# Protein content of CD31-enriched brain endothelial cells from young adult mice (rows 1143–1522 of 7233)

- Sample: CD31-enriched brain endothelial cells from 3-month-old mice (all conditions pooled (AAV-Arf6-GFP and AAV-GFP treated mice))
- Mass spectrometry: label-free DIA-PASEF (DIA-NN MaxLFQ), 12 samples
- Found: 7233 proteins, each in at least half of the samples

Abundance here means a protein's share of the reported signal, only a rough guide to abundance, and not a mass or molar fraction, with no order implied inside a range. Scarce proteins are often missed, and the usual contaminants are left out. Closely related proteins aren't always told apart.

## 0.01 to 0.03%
gene name,name
Aco1,Cytoplasmic aconitate hydratase
Acp1,Low molecular weight phosphotyrosine protein phosphatase
Acsl1,Long-chain-fatty-acid--CoA ligase 1
Adam10,Disintegrin and metalloproteinase domain-containing protein 10
Add3,Gamma-adducin
Adk,Adenosine kinase
Adrm1,Proteasomal ubiquitin receptor ADRM1
Adsl,Adenylosuccinate lyase
Afdn,Afadin
Agk,"Acylglycerol kinase, mitochondrial"
Agpat3,1-acyl-sn-glycerol-3-phosphate acyltransferase gamma
Agpat4,1-acyl-sn-glycerol-3-phosphate acyltransferase delta
Ahsa1,Activator of 90 kDa heat shock protein ATPase homolog 1
Ak4,"Adenylate kinase 4, mitochondrial"
Alg10b,"Dol-P-Glc:Glc(2)Man(9)GlcNAc(2)-PP-Dol alpha-1,2-glucosyltransferase"
Alyref,THO complex subunit 4
Anxa7,Annexin A7
Ap1g1,AP-1 complex subunit gamma-1
Ap3d1,AP-3 complex subunit delta-1
Apoa1,Apolipoprotein A-I
Appl1,DCC-interacting protein 13-alpha
Aqp1,Aquaporin-1
Arpc3,Actin-related protein 2/3 complex subunit 3
Arvcf,Splicing regulator ARVCF
Atad1,Outer mitochondrial transmembrane helix translocase
Atic,Bifunctional purine biosynthesis protein ATIC
Atp11c,Phospholipid-transporting ATPase 11C
Atp2b1,Plasma membrane calcium-transporting ATPase 1
Atp6v1c1,V-type proton ATPase subunit C 1
Atp6v1f,V-type proton ATPase subunit F
Atp6v1g1,V-type proton ATPase subunit G 1
B2m,Beta-2-microglobulin
Bach1,Transcription regulator protein BACH1
Blvra,Biliverdin reductase A
Blvrb,Flavin reductase (NADPH)
C1qbp,"Complement component 1 Q subcomponent-binding protein, mitochondrial"
Cab39,Calcium-binding protein 39
Camk2d,Calcium/calmodulin-dependent protein kinase type II subunit delta
Camk2g,Calcium/calmodulin-dependent protein kinase type II subunit gamma
Caprin1,Caprin-1
Carhsp1,Calcium-regulated heat stable protein 1
Cast,Calpastatin
Cav2,Caveolin-2
Cavin3,Caveolae-associated protein 3
Ccar1,Cell division cycle and apoptosis regulator protein 1
Ccar2,Cell cycle and apoptosis regulator protein 2
Ccdc47,PAT complex subunit CCDC47
Cd200,OX-2 membrane glycoprotein
Cd34,Hematopoietic progenitor cell antigen CD34
Cd82,CD82 antigen
Chdh,"Choline dehydrogenase, mitochondrial"
Chid1,Chitinase domain-containing protein 1
Cldn11,Claudin-11
Clic5,Chloride intracellular channel protein 5
Clint1,Clathrin interactor 1
Clptm1,Putative lipid scramblase CLPTM1
Clybl,"Citramalyl-CoA lyase, mitochondrial"
Cnn1,Calponin-1
CON106,
Copg1,Coatomer subunit gamma-1
Cops2,COP9 signalosome complex subunit 2
Cops6,COP9 signalosome complex subunit 6
Coq9,"Ubiquinone biosynthesis protein COQ9, mitochondrial"
Cox6a1,"Cytochrome c oxidase subunit 6A1, mitochondrial"
Cryz,Quinone oxidoreductase
Cse1l,Exportin-2
Csnk1a1,Casein kinase I isoform alpha
Csnk2a1,Casein kinase II subunit alpha
Cstb,Cystatin-B
Ctbp1,C-terminal-binding protein 1
Ctnna2,Catenin alpha-2
Ctnnbl1,Beta-catenin-like protein 1
Ctsz,Cathepsin Z
Cttn,Src substrate cortactin
Cyb5r1,NADH-cytochrome b5 reductase 1
Cybc1,Cytochrome b-245 chaperone 1
Cyp2d22,Cytochrome P450
Cyrib,CYFIP-related Rac1 interactor B
Dag1,Dystroglycan 1
Dbnl,Drebrin-like protein
Dctn3,Dynactin subunit 3
Dek,Protein DEK
Dhrs1,Dehydrogenase/reductase SDR family member 1
Dhrs4,Dehydrogenase/reductase SDR family member 4
Dhrs7b,Dehydrogenase/reductase SDR family member 7B
Dnajc11,DnaJ homolog subfamily C member 11
Dnm1,Dynamin-1
Dock2,Dedicator of cytokinesis protein 2
Dock9,Dedicator of cytokinesis protein 9
Dpm1,Dolichol-phosphate mannosyltransferase subunit 1
Ebp,"3-beta-hydroxysteroid-Delta(8),Delta(7)-isomerase"
Eci2,Enoyl-CoA delta isomerase 2
Ehd1,EH domain-containing protein 1
Ehd3,EH domain-containing protein 3
Ehd4,EH domain-containing protein 4
Eif1/Eif1b,Eukaryotic translation initiation factor 1
Eif2b4,Translation initiation factor eIF2B subunit delta
Eif2s3x,"Eukaryotic translation initiation factor 2 subunit 3, X-linked"
Eif3i,Eukaryotic translation initiation factor 3 subunit I
Eif4e,Eukaryotic translation initiation factor 4E
Eif4g3,Eukaryotic translation initiation factor 4 gamma 3
Eif5,Eukaryotic translation initiation factor 5
Eloc,Elongin-C
Emc7,Endoplasmic reticulum membrane protein complex subunit 7
Enpp4,Bis(5'-adenosyl)-triphosphatase enpp4
Eny2,Transcription and mRNA export factor ENY2
Eogt,EGF domain-specific O-linked N-acetylglucosamine transferase
Epb41l2,Band 4.1-like protein 2
Epdr1,Mammalian ependymin-related protein 1
Eps8l2,Epidermal growth factor receptor kinase substrate 8-like protein 2
Erap1,Endoplasmic reticulum aminopeptidase 1
Ermp1,Endoplasmic reticulum metallopeptidase 1
Ero1a,ERO1-like protein alpha
Fabp3,"Fatty acid-binding protein, heart"
Faf2,FAS-associated factor 2
Fahd1,"Oxaloacetate tautomerase FAHD1, mitochondrial"
Fahd2a,"Oxaloacetate tautomerase Fahd2a, mitochondrial"
FAM120A,Constitutive coactivator of PPAR-gamma-like protein 1
Fam162a,Protein FAM162A
Farsa,Phenylalanine--tRNA ligase alpha subunit
Fasn,Fatty acid synthase
Fcsk,L-fucose kinase
Fdx1,"Adrenodoxin, mitochondrial"
Fech,"Ferrochelatase, mitochondrial"
Fmo1,Flavin-containing monooxygenase 1
Fubp1,Far upstream element-binding protein 1
G6pdx,Glucose-6-phosphate 1-dehydrogenase X
Gaa,Lysosomal alpha-glucosidase
Galk1,Galactokinase
Galm,Galactose mutarotase
Ganc,Neutral alpha-glucosidase C
Gbe1,"1,4-alpha-glucan-branching enzyme"
Gbp3,Guanylate-binding protein 3
Gbp5,Guanylate-binding protein 5
Gbp7,Guanylate-binding protein 7
Gde1,Glycerophosphodiester phosphodiesterase 1
Glb1,Beta-galactosidase
Gna13,Guanine nucleotide-binding protein subunit alpha-13
Gnaq,Guanine nucleotide-binding protein G(q) subunit alpha
Gpd1,"Glycerol-3-phosphate dehydrogenase [NAD(+)], cytoplasmic"
Gpd1l,Glycerol-3-phosphate dehydrogenase 1-like protein
Grpel1,"GrpE protein homolog 1, mitochondrial"
Gspt1,Eukaryotic peptide chain release factor GTP-binding subunit ERF3A
Gss,Glutathione synthetase
Gstt3,Glutathione S-transferase theta-3
Gstz1,Maleylacetoacetate isomerase
H2-L,"H-2 class I histocompatibility antigen, L-D alpha chain"
Hagh,"Hydroxyacylglutathione hydrolase, mitochondrial"
Hars1,"Histidine--tRNA ligase, cytoplasmic"
Hdhd3,Haloacid dehalogenase-like hydrolase domain-containing protein 3
Hdlbp,Vigilin
Hexa,Beta-hexosaminidase subunit alpha
Hmgcs2,"Hydroxymethylglutaryl-CoA synthase, mitochondrial"
Hmgn3,High mobility group nucleosome-binding domain-containing protein 3
Hnrnph1,Heterogeneous nuclear ribonucleoprotein H
Hnrnpr,Heterogeneous nuclear ribonucleoprotein R
Hnrnpul2,Heterogeneous nuclear ribonucleoprotein U-like protein 2
Hsd17b8,(3R)-3-hydroxyacyl-CoA dehydrogenase
Hsdl2,Hydroxysteroid dehydrogenase-like protein 2
Hspa1b/Hspa1a,Heat shock 70 kDa protein 1B
Hspa4l,Heat shock 70 kDa protein 4L
Hsph1,Heat shock protein 105 kDa
Huwe1,E3 ubiquitin-protein ligase HUWE1
Iars1,"Isoleucine--tRNA ligase, cytoplasmic"
Ift22,Intraflagellar transport protein 22 homolog
Ilf2,Interleukin enhancer-binding factor 2
Ina,Alpha-internexin
Inpp1,Inositol polyphosphate 1-phosphatase
Itgb5,Integrin beta-5
Jup,Junction plakoglobin
Khsrp,Far upstream element-binding protein 2
L2hgdh,"L-2-hydroxyglutarate dehydrogenase, mitochondrial"
Lamc1,Laminin subunit gamma-1
Lamtor3,Ragulator complex protein LAMTOR3
Lamtor5,Ragulator complex protein LAMTOR5
Lin7c,Protein lin-7 homolog C
Lpcat2,Lysophosphatidylcholine acyltransferase 2
Lrp1,Prolow-density lipoprotein receptor-related protein 1
Lrpap1,Alpha-2-macroglobulin receptor-associated protein
Lrrc57,Leucine-rich repeat-containing protein 57
Lsm3,U6 snRNA-associated Sm-like protein LSm3
Lxn,Latexin
Lyrm4,LYR motif-containing protein 4
Map1s,Microtubule-associated protein 1S
Mapre3,Microtubule-associated protein RP/EB family member 3
Marcks,Myristoylated alanine-rich C-kinase substrate
Mat2a,S-adenosylmethionine synthase isoform type-2
Mat2b,Methionine adenosyltransferase 2 subunit beta
Mcfd2,Multiple coagulation factor deficiency protein 2 homolog
Me1,NADP-dependent malic enzyme
Mesd,LRP chaperone MESD
Mgst1,Microsomal glutathione S-transferase 1
Mocs3,Adenylyltransferase and sulfurtransferase MOCS3
Mospd1,Motile sperm domain-containing protein 1
Mrpl11,Large ribosomal subunit protein uL11m
Mt-Cyb,Cytochrome b
Mtnd5,NADH-ubiquinone oxidoreductase chain 5
Mtx1,Metaxin-1
Mtx2,Metaxin-2
Mycbp,c-Myc-binding protein
Mydgf,Myeloid-derived growth factor
Myef2,Myelin expression factor 2
Mylk,"Myosin light chain kinase, smooth muscle"
Naga,Alpha-N-acetylgalactosaminidase
Napg,Gamma-soluble NSF attachment protein
Nars1,"Asparagine--tRNA ligase, cytoplasmic"
Ncln,BOS complex subunit NCLN
Ndrg3,Protein NDRG3
Ndufa11,NADH dehydrogenase [ubiquinone] 1 alpha subcomplex subunit 11
Ndufaf7,"Protein arginine methyltransferase NDUFAF7, mitochondrial"
Ndufb11,"NADH dehydrogenase [ubiquinone] 1 beta subcomplex subunit 11, mitochondrial"
Nedd4,E3 ubiquitin-protein ligase NEDD4
Nedd8,Ubiquitin-like protein NEDD8
Nsdhl,"Sterol-4-alpha-carboxylate 3-dehydrogenase, decarboxylating"
Nt5c2,Cytosolic purine 5'-nucleotidase
Nucb2,Nucleobindin-2
Nudc,Nuclear migration protein nudC
Nup54,Nuclear pore complex protein Nup54
Nup62,Nuclear pore glycoprotein p62
Nup93,Nuclear pore complex protein Nup93
Ogdhl,oxoglutarate dehydrogenase (succinyl-transferring)
Opa1,"Dynamin-like GTPase OPA1, mitochondrial"
Pacsin2,Protein kinase C and casein kinase substrate in neurons protein 2
Pafah1b1,Platelet-activating factor acetylhydrolase IB subunit beta
Paics,Bifunctional phosphoribosylaminoimidazole carboxylase/phosphoribosylaminoimidazole succinocarboxamide synthetase
Pak2,Serine/threonine-protein kinase PAK 2
Palm,Paralemmin-1
Parva,Alpha-parvin
Pcp4l1,Purkinje cell protein 4-like protein 1
Pcyox1l,Prenylcysteine oxidase 1-like
Pdap1,28 kDa heat- and acid-stable phosphoprotein
Pdk3,"[Pyruvate dehydrogenase (acetyl-transferring)] kinase isozyme 3, mitochondrial"
Pdlim7,PDZ and LIM domain protein 7
Pfas,Phosphoribosylformylglycinamidine synthase
Picalm,Phosphatidylinositol-binding clathrin assembly protein
Plcd1,"1-phosphatidylinositol 4,5-bisphosphate phosphodiesterase delta-1"
Pllp,Plasmolipin
Plpbp,Pyridoxal phosphate homeostasis protein
Pltp,Phospholipid transfer protein
Pm20d1,N-fatty-acyl-amino acid synthase/hydrolase PM20D1
Pmpca,Mitochondrial-processing peptidase subunit alpha
Podxl,Podocalyxin
Ppa2,"Inorganic pyrophosphatase 2, mitochondrial"
Ppox,Protoporphyrinogen oxidase
Ppp1cc,Serine/threonine-protein phosphatase PP1-gamma catalytic subunit
Ppp1r1b,Protein phosphatase 1 regulatory subunit 1B
Ppp1r7,Protein phosphatase 1 regulatory subunit 7
Ppp2ca,Serine/threonine-protein phosphatase 2A catalytic subunit alpha isoform
Praf2,PRA1 family protein 2
Prkar1a,cAMP-dependent protein kinase type I-alpha regulatory subunit
Prkar1b/Prkar1a,cAMP-dependent protein kinase type I-beta regulatory subunit
Prodh,"Proline dehydrogenase 1, mitochondrial"
Prpf40a,Pre-mRNA-processing factor 40 homolog A
Prpf6,Pre-mRNA-processing factor 6
Psat1,Phosphoserine aminotransferase
Psmb10,Proteasome subunit beta type-10
Psmb4,Proteasome subunit beta type-4
Psmb5,Proteasome subunit beta type-5
Psmc6,26S proteasome regulatory subunit 10B
Psmd1,26S proteasome non-ATPase regulatory subunit 1
Psmd14,26S proteasome non-ATPase regulatory subunit 14
Psmd3,26S proteasome non-ATPase regulatory subunit 3
Psmd7,26S proteasome non-ATPase regulatory subunit 7
Psmd8,26S proteasome non-ATPase regulatory subunit 8
Ptpn11,Tyrosine-protein phosphatase non-receptor type 11
Ptpra,Receptor-type tyrosine-protein phosphatase alpha
Pxn,Paxillin
Pycr3,Pyrroline-5-carboxylate reductase 3
Pygl,"Glycogen phosphorylase, liver form"
Q91V76,Ester hydrolase C11orf54 homolog
Rab3a,Ras-related protein Rab-3A
Ralb,Ras-related protein Ral-B
Ranbp1,Ran-specific GTPase-activating protein
Rap1b,Ras-related protein Rap-1b
Rars1,"Arginine--tRNA ligase, cytoplasmic"
Rbm25,RNA-binding protein 25
Rbm39,RNA-binding protein 39
Rcc2,Protein RCC2
Rdh11,Retinol dehydrogenase 11
Rmdn1,Regulator of microtubule dynamics protein 1
Rpl21,Large ribosomal subunit protein eL21
Rpl26,Large ribosomal subunit protein uL24
Rpl3,Large ribosomal subunit protein uL3
Rpl8,Large ribosomal subunit protein uL2
Rprd1b,Regulation of nuclear pre-mRNA domain-containing protein 1B
Rps17,Small ribosomal subunit protein eS17
Rps24,Small ribosomal subunit protein eS24
Rras2,Ras-related protein R-Ras2
Rsph9,Radial spoke head protein 9 homolog
Rtcb,RNA-splicing ligase RtcB homolog
Rtn4ip1,"NAD(P)H oxidoreductase RTN4IP1, mitochondrial"
S100a11,Protein S100-A11
S100a13,Protein S100-A13
S1pr1,Sphingosine 1-phosphate receptor 1
Safb,Scaffold attachment factor B1
Sap18,Histone deacetylase complex subunit SAP18
Sar1a,Small COPII coat GTPase SAR1A
Sar1b,Small COPII coat GTPase SAR1B
Sarnp,SAP domain-containing ribonucleoprotein
Scamp1,Secretory carrier-associated membrane protein 1
Scfd1,Sec1 family domain-containing protein 1
Scyl2,SCY1-like protein 2
Sdf2l1,Stromal cell-derived factor 2-like protein 1
Sdhc,"Succinate dehydrogenase cytochrome b560 subunit, mitochondrial"
Sec23ip,SEC23-interacting protein
Sec24a,Protein transport protein Sec24A
Sec31a,Protein transport protein Sec31A
Selenot,Thioredoxin reductase-like selenoprotein T
Septin10,Septin-10
Serpinb1a,Leukocyte elastase inhibitor A
Sf1,Splicing factor 1
Sh3bgrl2,SH3 domain-binding glutamic acid-rich-like protein 2
Slc12a4,Solute carrier family 12 member 4
Slc6a11,Sodium- and chloride-dependent GABA transporter 3
Slfn5,Schlafen family member 5
Smap1,Stromal membrane-associated protein 1
Smc3,Structural maintenance of chromosomes protein 3
Snrpf,Small nuclear ribonucleoprotein F
Snrpg,Small nuclear ribonucleoprotein G
Sntb1,Beta-1-syntrophin
Snu13,NHP2-like protein 1
Snx5,Sorting nexin-5
Snx6,Sorting nexin-6
Snx9,Sorting nexin-9
Sorbs3,Vinexin
Spag6,Sperm-associated antigen 6
Spcs1,Signal peptidase complex subunit 1
Spcs2,Signal peptidase complex subunit 2
Spcs3,Signal peptidase complex subunit 3
Srm,Spermidine synthase
Srprb,Signal recognition particle receptor subunit beta
Stra6,Receptor for retinol uptake STRA6
Strap,Serine-threonine kinase receptor-associated protein
Stx7,Syntaxin-7
Stxbp3,Syntaxin-binding protein 3
Sub1,Activated RNA polymerase II transcriptional coactivator p15
SWISS-PROT:P02538,
SWISS-PROT:P02754,
SWISS-PROT:P13647,
Syngr1,Synaptogyrin-1
Syp,Synaptophysin
Syt1,Synaptotagmin-1
Tax1bp3,Tax1-binding protein 3
Tcea1,Transcription elongation factor A protein 1
Tdrp,Testis development-related protein
Tgfb1i1,Transforming growth factor beta-1-induced transcript 1 protein
Thop1,Thimet oligopeptidase
Timm44,Mitochondrial import inner membrane translocase subunit TIM44
Timm50,Mitochondrial import inner membrane translocase subunit TIM50
Timm9,Mitochondrial import inner membrane translocase subunit Tim9
Tmed7,Transmembrane p24-trafficking protein 7
Tmem205,Transmembrane protein 205
Tmem35a,Novel acetylcholine receptor chaperone
Tmem72,Transmembrane protein 72
Tns2,Tensin-2
Tollip,Toll-interacting protein
Tomm22,Mitochondrial import receptor subunit TOM22 homolog
Tpd52l2,Tumor protein D54
Tpm3-rs7,"Tropomyosin 3, related sequence 7"
Tppp,Tubulin polymerization-promoting protein
Tra2b,Transformer-2 protein homolog beta
Tram1,Translocating chain-associated membrane protein 1
Trpv4,Transient receptor potential cation channel subfamily V member 4
Tsn,Translin
Ttll12,Tubulin--tyrosine ligase-like protein 12
Tubb3,Tubulin beta-3 chain
Twf1,Twinfilin-1
Txndc12,Thioredoxin domain-containing protein 12
Txnrd1,"Thioredoxin reductase 1, cytoplasmic"
Uaca,Uveal autoantigen with coiled-coil domains and ankyrin repeats
Ube2m,NEDD8-conjugating enzyme Ubc12
Upf1,Regulator of nonsense transcripts 1
Uqcr10,Cytochrome b-c1 complex subunit 9
Usp14,Ubiquitin carboxyl-terminal hydrolase 14
Usp39,Ubiquitin carboxyl-terminal hydrolase 39
Vkorc1l1,Vitamin K epoxide reductase complex subunit 1-like protein 1
Vps29,Vacuolar protein sorting-associated protein 29
Vwa8,von Willebrand factor A domain-containing protein 8
Xpo1,Exportin-1
Ykt6,Synaptobrevin homolog YKT6